# Translation initiation factor eIF2B subunit alpha (EIF2B1) in Homo sapiens (entries 1 to 267 of 802)

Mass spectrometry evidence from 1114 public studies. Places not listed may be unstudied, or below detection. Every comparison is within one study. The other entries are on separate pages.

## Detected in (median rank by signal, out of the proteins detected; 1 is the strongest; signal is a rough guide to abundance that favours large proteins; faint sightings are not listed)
* HEK293 Flp-In cells — #260 of 8400 (1 study)
* Flp-In 293 cells — #510 of 7700 (1 study)
* H460 cells — #590 of 6500 (1 study)
* Merkel cell carcinoma xenograft tumor (Homo sapiens with Mus musculus) — #780 of 11000 (1 study)
* colon organoids — #670 of 7500 (1 study)
* mammary xenograft tumor (Homo sapiens with Mus musculus) — #730 of 8100 (1 study)
* 293T cells (Homo sapiens with Severe acute respiratory syndrome coronavirus 2) — #770 of 7600 (1 study)
* NLF cells — #530 of 3600 (1 study)
* 143B cells — #610 of 4500 (1 study)
* MCF7 and T47D cells — #830 of 7400 (1 study)
* MDA-MB-231-LM2 cells — #730 of 5600 (1 study)
* 1BR3-hTERT cells — #840 of 7400 (1 study)
* colon goblet cells — #810 of 6800 (1 study)
* double-positive cells — #770 of 5800 (1 study)
* MFM223 and MDA-MB-231 cells — #860 of 6900 (1 study)
* pancreatic cancer cell lines — #630 of 3500 (1 study)
* cervical squamous cell carcinoma cells — #850 of 6300 (1 study)
* NALM-6 cells — #960 of 8100 (1 study)
* MEL202 R625G-DEG cells — #950 of 7900 (1 study)
* osteosarcoma cells — #920 of 7100 (1 study)
* iPSC-derived neuronal cells — #960 of 7600 (1 study)
* HFFF-TERT fibroblasts (Homo sapiens with human cytomegalovirus) — #840 of 5800 (1 study)
* NBL-S cells — #690 of 3900 (1 study)
* giant cell tumor of bone cells — #940 of 7000 (1 study)
* placenta barrier model — #940 of 7000 (1 study)
* HT-1080 cells — #800 of 5000 (5 studies, 680 to 1300)
* 293T cells — #840 of 5400 (2 studies, 800 to 880)
* HCCLM3 cells — #880 of 5800 (1 study)
* 1321N1 cells — #1200 of 11000 (1 study)
* transplanted colon organoids — #790 of 4700 (1 study)
* OECM-1 cells — #950 of 6700 (1 study)
* T2 cells — #800 of 4700 (1 study)
* PSN1 cells — #1100 of 8900 (1 study)
* HLE-B3 cells — #820 of 4600 (1 study)
* U1 cells (Homo sapiens with Human immunodeficiency virus 1) — #970 of 6400 (1 study)
* JeKo-1 cells — #900 of 5500 (1 study)
* OCI-Ly1 cells — #1100 of 7900 (1 study)
* iPSC-derived retinal pigment epithelium — #1100 of 7600 (1 study)
* neurons — #940 of 5800 (1 study)
* A375 cells — #950 of 5800 (15 studies, middle half 830 to 1000)
* SEM cells — #1100 of 8100 (1 study)
* SK-MEL-147 cells — #1100 of 8000 (1 study)
* telencephalic organoids — #970 of 5900 (1 study)
* A375R cells — #980 of 5600 (1 study)
* SNU-C5 cells (Homo sapiens with Escherichia coli) — #1200 of 9100 (1 study)
* WM239A cells — #1100 of 7200 (1 study)
* NB1 cells — #1200 of 8300 (2 studies, 1100 to 1400)
* NCI-H1568 cells — #1100 of 7200 (1 study)
* QH cells — #790 of 3500 (1 study)
* low-grade serous ovarian cancer cells — #780 of 3400 (1 study)
* HAP1 cells — #1100 of 7100 (11 studies, middle half 930 to 1700)
* epithelial cells — #720 of 2900 (1 study)
* KM12L4a cells — #1000 of 5600 (1 study)
* A549 cells (Homo sapiens with Simian adenovirus Y25 with Severe acute respiratory syndrome coronavirus 2) — #1100 of 6400 (1 study)
* HPNE cells — #970 of 4900 (1 study)
* HFFF2 cells (Homo sapiens with Human betaherpesvirus 5) — #1100 of 6800 (1 study)
* mobilized peripheral blood CD34+ cells — #1300 of 8300 (1 study)
* THP-1 macrophages (Homo sapiens with Vaccinia virus) — #1200 of 7200 (1 study)
* Huh7 cells (Homo sapiens with Severe acute respiratory syndrome coronavirus 2) — #1200 of 7600 (1 study)
* SNU-C5 cells — #1300 of 8000 (1 study)
* SK-N-BE(2) cells — #1100 of 6600 (2 studies, 760 to 1500)
* lymphoma cell lines — #1400 of 9100 (1 study)
* LNCaP AI cells — #1200 of 6700 (1 study)
* glioma stem cells — #1200 of 7000 (3 studies, 1200 to 1500)
* K562 cells — #1100 of 5900 (23 studies, middle half 720 to 1200)
* Jurkat cells — #1100 of 5900 (18 studies, middle half 1000 to 1500)
* LN-229 cells — #790 of 2900 (1 study)
* colon cancer cells — #1200 of 6100 (1 study)
* RC-K8 cells — #1300 of 7800 (1 study)
* iPSC-derived dopaminergic neurons — #1400 of 8800 (1 study)
* neural progenitor cells — #1200 of 6500 (4 studies, 570 to 1900)
* Ramos cells — #1000 of 4500 (5 studies, 920 to 1100)
* microglia — #1300 of 7200 (1 study)
* Ishikawa cells — #1100 of 5400 (2 studies, 920 to 1300)
* leukemic stem/progenitor cells — #1300 of 7800 (1 study)
* MKL-1 cells (Homo sapiens with Merkel cell polyomavirus) — #950 of 3900 (1 study)
* SK-N-BE(2)-C cells — #1000 of 4700 (1 study)
* imBMEP-A cells — #900 of 3500 (1 study)
* A2780 cells — #1300 of 7300 (3 studies, 1200 to 2000)
* OSU-CLL cells — #450 of 840 (1 study)
* KM12 cells — #1200 of 5500 (2 studies, 890 to 1400)
* BE(2)-C cells — #1200 of 5400 (2 studies, 790 to 1500)
* embryonic stem cells — #1400 of 7200 (5 studies, 1300 to 3000)
* Huh7 cells (Homo sapiens with MERS coronavirus) — #1300 of 6900 (1 study)
* UT-7 cells — #1200 of 5900 (1 study)
* WaGa cells (Homo sapiens with Merkel cell polyomavirus) — #1000 of 4200 (1 study)
* HFFF2 cells — #1300 of 6700 (1 study)
* SH-SY5Y cells — #1400 of 7100 (15 studies, middle half 1000 to 1600)
* Panc 10.05 cells — #1200 of 5500 (1 study)
* BT-549 cells — #1400 of 7000 (3 studies, 1400 to 1500)
* TIG-3 cells — #1300 of 6700 (1 study)
* HFFF-TERT fibroblasts — #1400 of 6900 (2 studies, 740 to 2000)
* A549 cells (Homo sapiens with Influenza A virus) — #1400 of 7100 (4 studies, 1300 to 2900)
* exocrine pancreas — #1300 of 5800 (2 studies, 1200 to 1300)
* HEK293T cells (Homo sapiens with Severe acute respiratory syndrome coronavirus 2) — #1200 of 5200 (1 study)
* HCT-15 cells — #1200 of 5400 (1 study)
* U2OS cells — #1200 of 5200 (18 studies, middle half 1000 to 1300)
* Ewing sarcoma cells — #1400 of 7300 (1 study)
* pancreatic cancer cells — #1400 of 7000 (2 studies, 410 to 2400)
* BLM cells — #1500 of 7700 (1 study)
* H1792 cells — #890 of 2900 (1 study)
* hESC-derived organoids — #1400 of 7200 (1 study)
* MRC-5 cells (Homo sapiens with Simian adenovirus Y25 with Severe acute respiratory syndrome coronavirus 2) — #1300 of 5900 (1 study)
* Kasumi-1 cells — #1100 of 4500 (3 studies, 700 to 1900)
* IMR-90 cells — #1500 of 7500 (1 study)
* HFFF-TERT fibroblasts (Homo sapiens with Vaccinia virus) — #1400 of 6900 (2 studies, 760 to 2000)
* T-ALL cells — #1200 of 4800 (2 studies, 720 to 1600)
* T24 cells — #1300 of 5700 (3 studies, 1100 to 1700)
* retinal pigment epithelium — #1400 of 7100 (1 study)
* LPS141 cells — #1400 of 6600 (1 study)
* DAOY cells — #1300 of 5900 (2 studies, 1200 to 1500)
* MOLT-4 cells — #1300 of 5600 (2 studies, 1000 to 1600)
* colorectal cancer organoids — #1400 of 6200 (3 studies, 1200 to 2100)
* Ewing sarcoma xenograft tumors (Homo sapiens with Mus musculus) — #1300 of 5600 (1 study)
* T-REx-293 cells — #1400 of 7100 (2 studies, 1300 to 1600)
* triple-negative breast cancer cells — #820 of 2300 (1 study)
* HL-60 cells — #1200 of 4600 (6 studies, 500 to 1800)
* SW1463 cells — #1600 of 8600 (1 study)
* pancreatic duct-like organoids — #1300 of 5200 (2 studies, 700 to 1800)
* SeAx cells — #1000 of 3500 (1 study)
* reticulocytes — #600 of 1200 (1 study)
* SUM159PT cells — #1300 of 5600 (5 studies, 750 to 1600)
* HFFF-TERT fibroblasts (Homo sapiens with Human betaherpesvirus 5) — #1500 of 7000 (2 studies, 1400 to 1600)
* iPSC-derived neural cells — #1600 of 8300 (1 study)
* SiHa cells (Homo sapiens with Human papillomavirus type 16) — #1100 of 3900 (1 study)
* KM12C cells — #1500 of 6800 (1 study)
* SW620 cells — #1400 of 6700 (4 studies, 1300 to 2100)
* myotubes — #1200 of 4800 (1 study)
* CD4+CCR6+ T cells — #1300 of 5000 (1 study)
* pericytes — #1400 of 6500 (1 study)
* hematopoietic stem cells — #1100 of 3500 (1 study)
* lentoid bodies — #1700 of 8700 (1 study)
* T47D cells — #1200 of 4300 (8 studies, middle half 940 to 1300)
* skin organoid epidermis — #1500 of 7100 (1 study)
* RD cells (Homo sapiens with Enterovirus A71) — #920 of 2600 (1 study)
* KM12SM cells — #1500 of 6700 (1 study)
* nasal mucosa — #1100 of 4000 (1 study)
* cerebral organoids — #1400 of 6100 (7 studies, 1100 to 4200)
* AC16 cells — #1500 of 6500 (2 studies)
* CaOV3 cells — #1300 of 5000 (1 study)
* HMy2.C1R cells — #1600 of 7700 (1 study)
* urothelial cells — #1600 of 7500 (1 study)
* blood — #1100 of 3400 (1 study)
* mammary epithelial and breast cancer cell lines — #1200 of 4300 (1 study)
* limbal epithelial stem cells — #1200 of 4100 (1 study)
* urothelial cells (Homo sapiens with BK polyomavirus) — #1600 of 7500 (1 study)
* cultured cancer cells — #1700 of 8300 (1 study)
* HUVEC — #1500 of 6300 (6 studies, 1400 to 2400)
* HEK293 cells — #1400 of 5700 (50 studies, middle half 1000 to 1700)
* A431 cells — #1500 of 6200 (4 studies, 1000 to 3400)
* MOLM-13 cells — #1400 of 5800 (3 studies, 710 to 1600)
* IMR-32 cells — #1000 of 3200 (1 study)
* organotypic epidermis — #1500 of 6700 (1 study)
* MRC-5 cells — #1300 of 4700 (2 studies, 1200 to 1400)
* epidermis — #960 of 2600 (1 study)
* MV4-11 cells — #1500 of 6300 (6 studies, 590 to 2200)
* bone marrow reticulocytes — #780 of 1700 (1 study)
* SCaBER cells — #1400 of 5400 (1 study)
* HEK293T cells — #1400 of 5400 (43 studies, middle half 1100 to 1700)
* H4 neuroglioma cells — #1100 of 3500 (1 study)
* ML-2 cells — #1400 of 5800 (1 study)
* mature monocyte-derived dendritic cells — #1200 of 3800 (1 study)
* SNU-423 cells — #1500 of 6600 (1 study)
* trophectoderm-like cells — #1800 of 8600 (1 study)
* platelets — #1100 of 3500 (4 studies, 880 to 1900)
* A549 cells (Homo sapiens with Influenza B virus) — #1400 of 5300 (1 study)
* SIG-M5 cells — #1500 of 5800 (1 study)
* HPAF-II cells — #1100 of 3400 (2 studies, 1100 to 1200)
* KG-1 cells — #1500 of 6000 (1 study)
* MO3.13 cells — #1100 of 3200 (1 study)
* SK-MEL-28 cells — #1600 of 7000 (2 studies, 1200 to 2000)
* osteoblasts — #1600 of 7100 (1 study)
* fibroblasts (Homo sapiens with Murine respirovirus) — #1600 of 7300 (1 study)
* Hs 578T cells — #1400 of 5600 (2 studies, 960 to 1900)
* THP-1 macrophages — #1300 of 4800 (8 studies, middle half 1100 to 1500)
* OVCAR-8 cells — #1500 of 6300 (2 studies, 1100 to 1900)
* SW1990 cells — #1600 of 7000 (1 study)
* SaOS-2 cells — #1400 of 5400 (2 studies, 1100 to 1700)
* bladder cancer cell lines — #1300 of 4900 (1 study)
* THP-1 cells (Homo sapiens with Semliki Forest virus) — #1400 of 4900 (1 study)
* blood platelets — #990 of 2600 (4 studies, 810 to 1300)
* RERF-LC-KJ cells — #1100 of 3300 (1 study)
* MCF-7 cells — #1300 of 4600 (28 studies, middle half 1100 to 1600)
* SET-2 cells — #1500 of 5900 (1 study)
* pancreatic tumor — #1800 of 8200 (2 studies, 1700 to 1800)
* COR-L24 cells — #1800 of 8500 (1 study)
* MDA-MB-468 cells — #1500 of 5600 (5 studies, 1100 to 1600)
* SK-N-BE(2) cells (Homo sapiens with Human alphaherpesvirus 3) — #1500 of 5600 (1 study)
* RD cells — #1700 of 7700 (2 studies, 1400 to 2100)
* NB4 cells — #1400 of 4900 (2 studies, 1100 to 1700)
* MDA-MB-231 cells — #1400 of 4700 (35 studies, middle half 990 to 1800)
* ChiPS4 cells — #1200 of 3900 (1 study)
* HEL92.1.7 cells — #1500 of 5800 (1 study)
* ES-2 cells — #1400 of 4800 (1 study)
* EOL-1 cells — #1500 of 5900 (1 study)
* NCI-H1975 cells — #1500 of 5500 (2 studies, 1400 to 1600)
* KG-1a cells — #1600 of 6000 (1 study)
* T cells — #1300 of 3900 (6 studies, 800 to 2700)
* SK-MEL-2 cells — #1600 of 6600 (1 study)
* GSC456 glioblastoma stem cells — #1700 of 7000 (1 study)
* Flp-In T-REx 293 cells — #1800 of 8300 (1 study)
* A549 cells — #1600 of 6300 (26 studies, middle half 1300 to 2000)
* AsPC-1 cells — #1500 of 5300 (2 studies, 1100 to 1800)
* LM2 cells — #1700 of 7400 (1 study)
* A-498 cells — #1500 of 5300 (2 studies)
* mesangial cells — #1700 of 6800 (1 study)
* neuroblastoma cells — #1300 of 3800 (1 study)
* MDA-MB-415 cells — #1300 of 4000 (1 study)
* RPMI-8226 cells — #1600 of 6200 (2 studies, 1300 to 2000)
* OKF6/TERT1 cells — #1300 of 4100 (1 study)
* GAMG cells — #1700 of 7000 (2 studies, 1700 to 1800)
* OV81.2 cells — #1700 of 7200 (1 study)
* hTERT RPE-1 cells — #1700 of 7100 (3 studies, 1500 to 2400)
* JSQ-3 cells — #1200 of 3300 (1 study)
* SNU-387 cells — #1600 of 6300 (2 studies, 1200 to 2100)
* A549-ACE2 cells (Homo sapiens with Severe acute respiratory syndrome coronavirus 2) — #1600 of 5700 (3 studies, 1200 to 2700)
* differentiated neural progenitor cells — #1600 of 5900 (1 study)
* induced pluripotent stem cells — #1800 of 7500 (16 studies, middle half 1400 to 2600)
* pericytes (Homo sapiens with Human immunodeficiency virus 1 with Severe acute respiratory syndrome coronavirus 2) — #1700 of 6500 (1 study)
* NIH:OVCAR-3 cells — #1500 of 4900 (1 study)
* BT-474 cells — #1600 of 5800 (4 studies, 930 to 2300)
* glioblastoma cells — #1700 of 6400 (5 studies, 1300 to 3100)
* OCI-AML2 cells — #1500 of 5200 (2 studies, 1200 to 1800)
* PLB-985 cells — #1600 of 5900 (1 study)
* SCC13 cells — #1400 of 4400 (1 study)
* CD4+ CAR-T cells — #1500 of 5100 (1 study)
* SD-1 cells — #1600 of 5700 (1 study)
* D283 Med cells — #2000 of 9600 (1 study)
* THP-1 cells — #1500 of 5100 (15 studies, middle half 1200 to 2000)
* RS4;11 cells — #1600 of 5800 (1 study)
* PC-3 cells — #1600 of 5800 (10 studies, middle half 1300 to 1900)
* OE19 cells — #1200 of 3200 (1 study)
* A673 cells — #1600 of 5900 (2 studies, 1100 to 2200)
* bone marrow stromal stem cells — #1300 of 3700 (1 study)
* PL-21 cells — #1600 of 5700 (1 study)
* LS180 cells — #2200 of 11000 (1 study)
* SCC61 cells — #1200 of 3300 (1 study)
* dermal fibroblasts — #1600 of 5700 (8 studies, middle half 1400 to 2400)
* RPE1 cells — #1400 of 4600 (3 studies, 1300 to 2100)
* U937 cells — #1600 of 5400 (6 studies, 710 to 2000)
* stem cell-derived cardiomyocyte aggregates — #1300 of 4000 (1 study)
* cultured breast cell line — #1800 of 6900 (1 study)
* cortical organoids — #1500 of 4900 (4 studies, 1200 to 2500)
* dental pulp stem cells — #1400 of 4400 (1 study)
* 22Rv1 cells — #1500 of 5100 (8 studies, middle half 1300 to 1700)
* ABC-1 cells — #1200 of 3300 (1 study)
* MEG-01 cells — #1800 of 7300 (2 studies, 1400 to 2300)
* hepatic progenitor cells — #1200 of 3400 (1 study)
* A549-hACE2 cells — #1800 of 6700 (1 study)
* neural stem cells — #2000 of 8400 (2 studies, 1400 to 2600)
* UM-UC-3 cells — #1400 of 4100 (2 studies, 1300 to 1500)
* OVSAHO cells — #1500 of 5000 (1 study)
* iPSC-derived microglia — #1800 of 6500 (3 studies, 1400 to 1800)
* iPSC-derived neurons — #1800 of 6800 (6 studies, 620 to 2300)
* medulloblastoma — #1900 of 7700 (2 studies, 1800 to 2000)
* NUGC cells — #1000 of 2200 (1 study)
* A549-hACE2 cells (Homo sapiens with Severe acute respiratory syndrome coronavirus 2) — #1800 of 6700 (1 study)
* CD34+ hematopoietic stem/progenitor cells — #1800 of 7000 (1 study)
* LN-18 cells — #1000 of 2300 (1 study)
* Expi293F cells — #1300 of 3400 (1 study)
* bone marrow mesenchymal stem cells — #1600 of 5500 (2 studies, 1300 to 2000)
* MM6 cells — #1700 of 5900 (1 study)
* HCT116 cells — #1700 of 5900 (26 studies, middle half 1600 to 2300)
* monocyte-derived mature dendritic cells (Homo sapiens with Human alphaherpesvirus 2) — #1400 of 3900 (1 study)
* H1299 cells — #1900 of 7300 (3 studies, 1200 to 2200)
* A549-ACE2 cells — #1700 of 5700 (3 studies, 1100 to 2600)
* iPSC-derived cortical neurons — #1600 of 5500 (2 studies, 1500 to 1700)